CAPG (Macrophage-capping protein), Bos taurus

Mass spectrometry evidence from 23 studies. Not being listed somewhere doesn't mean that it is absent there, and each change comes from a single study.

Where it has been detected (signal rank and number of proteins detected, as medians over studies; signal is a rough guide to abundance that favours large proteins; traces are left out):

* milk somatic cells; rank 37 of 1500 (1 study)
* granulosa cells; rank 96 of 4100 (1 study)
* myoblasts; rank 100 of 4800 (1 study)
* soft palate epithelial cells (Bos taurus with Foot-and-mouth disease virus); rank 120 of 2400 (1 study)
* blastocyst; rank 420 of 2200 (2 studies, 350 to 490)
* MDBK cells; rank 590 of 3100 (1 study)
* rumen epithelium; rank 610 of 3000 (1 study)
* MDBK cells (Bos taurus with Caprine alphaherpesvirus 1); rank 660 of 3100 (1 study)
* peripheral blood lymphocytes; rank 740 of 1900 (1 study)
* arcuate nucleus; rank 1200 of 4300 (1 study)
* kidney; rank 1500 of 5200 (1 study)
* endometrial epithelial cells; rank 870 of 1700 (1 study)
* corpus luteum; rank 930 of 1700 (1 study)
* testis; rank 1700 of 4400 (1 study)
* submandibular gland; rank 1800 of 3100 (1 study)

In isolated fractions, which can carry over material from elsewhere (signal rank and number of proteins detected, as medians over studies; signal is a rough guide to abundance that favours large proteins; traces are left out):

* lens cortex, soluble fraction; rank 140 of 710 (1 study)
* lens cortex, insoluble fraction; rank 240 of 1200 (1 study)
* seminal plasma, extracellular vesicles; rank 290 of 1800 (1 study)
* BL20 cells, extracellular vesicles (Bos taurus with Theileria annulata); rank 230 of 810 (1 study)
* uterine fluid, extracellular vesicles; rank 500 of 2100 (1 study)

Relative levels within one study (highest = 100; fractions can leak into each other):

* endometrium decellularized extracellular matrix 100, ovarian medulla decellularized extracellular matrix 65, oviduct decellularized extracellular matrix 27, ovarian cortex decellularized extracellular matrix 23

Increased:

* culture medium of knee articular cartilage explants from 1-2-week-old calves; TNFα/IL-6/sIL-6R cytokines vs untreated: 3.7x (n=3)
* culture medium of knee articular cartilage explants from 1-2-week-old calves; mechanical injury vs uninjured: 2.5x (n=3)
* culture medium of knee articular cartilage explants from 1-2-week-old calves; injury plus cytokines vs untreated: 7.7x (n=3)
* culture medium of knee articular cartilage explants from 1-2-week-old calves; dexamethasone vs untreated: 2.9x (n=3)
* corpus luteum of German Fleckvieh dairy cows; estrous cycle day >18 vs day 13-17 (regression): 3.7x (n=8)
* pools of 4 in vivo-developed embryos from Holstein donor cows; blastocyst vs 8-12 cell stage: 14x (n=4)
* small extracellular vesicles isolated by ultracentrifugation from foetal bovine serum; heat inactivation after EV depletion vs no heat inactivation: 1.6x (n=3)

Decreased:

* corpus luteum of German Fleckvieh dairy cows; pregnancy month >7 vs month 1-2: 1.6x (n=8)
* peripheral blood lymphocytes of cows whose calves had bovine neonatal pancytopenia (immune deviant phenotype); pokeweed mitogen (48 h) vs unstimulated, in BNP immune deviant cows: 3.7x (n=2)

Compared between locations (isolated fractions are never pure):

* Bos taurus decellularized extracellular matrix; endometrium vs oviduct: 3.7x higher (n=10)
* insoluble fraction of lens cortex fiber cells from bovine lenses; outer cortex region 1 vs outer cortex region 2: 2.1x higher (n=4)
* soluble fraction of lens cortex fiber cells from bovine lenses; outer cortex region 1 vs outer cortex region 2: 2.3x higher (n=4)
* Bos taurus decellularized extracellular matrix; ovarian cortex vs ovarian medulla: 2.4x lower (n=10)